TG 8:0_16:0_18:1

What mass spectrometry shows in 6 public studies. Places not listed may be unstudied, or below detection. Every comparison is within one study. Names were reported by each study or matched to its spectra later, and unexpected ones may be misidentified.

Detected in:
• liver (Mus musculus)  2 studies
• adrenal gland (Mus musculus)  1 study
• brown adipose tissue (Mus musculus)  1 study
• kidney (Mus musculus)  1 study
• small intestine (Mus musculus)  1 study
• white adipose tissue (Mus musculus)  1 study
• adipose tissue (Mus musculus)  1 study
• lung (Mus musculus)  1 study
• bone marrow myeloid cells (Mus musculus)  1 study
• perigonadal white adipose tissue (Mus musculus)  1 study
• brain (Mus musculus)  1 study

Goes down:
• perigonadal white adipose tissue of adult mice | adipocyte-specific HSL knockout vs control | 2.5× (n=4)